## Klhl31 (Kelch-like protein 31) in Rattus norvegicus

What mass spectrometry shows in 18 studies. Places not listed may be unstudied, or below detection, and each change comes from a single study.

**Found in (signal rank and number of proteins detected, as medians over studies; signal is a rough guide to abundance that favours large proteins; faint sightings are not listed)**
- plantaris muscle — #250 of 1100 (1 study)
- skeletal muscle — #940 of 3400 (1 study)
- primitive heart tube — #1500 of 7100 (1 study)
- right atrium — #1500 of 5700 (1 study)
- left ventricle — #1400 of 5400 (1 study)
- left atrium — #1500 of 5600 (1 study)
- right ventricle — #1600 of 5300 (1 study)
- cardiomyocytes — #1700 of 4200 (2 studies, 1700 to 1800)
- heart left ventricle — #1600 of 3300 (4 studies, 1300 to 2200)
- heart — #2100 of 4500 (6 studies, 1100 to 2500)

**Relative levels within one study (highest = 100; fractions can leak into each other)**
- skeletal muscle 100

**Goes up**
- hearts of young Sprague-Dawley rats, males and females pooled | doxorubicin vs saline | 1.6× (n=6)
- membrane-enriched fraction of rat L6 myoblast cell line differentiated into myotubes | 1 day of differentiation vs undifferentiated myoblasts | 1.5× (n=3)
- membrane-enriched fraction of rat L6 myoblast cell line differentiated into myotubes | 3 days of differentiation vs undifferentiated myoblasts | 1.6× (n=3)
- membrane-enriched fraction of rat L6 myoblast cell line differentiated into myotubes | 7-day myotubes vs undifferentiated myoblasts | 1.5× (n=3)

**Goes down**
- neonatal rat ventricular myocytes in culture | Tbx18 transduction vs GFP transduction | 1.4× (n=5)

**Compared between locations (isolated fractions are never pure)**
- Rattus norvegicus | cardiac fibroblasts vs cardiomyocytes | quantified only in cardiomyocytes (n=3)
- Rattus norvegicus | leg muscle vs kidney | quantified only in leg muscle (n=4)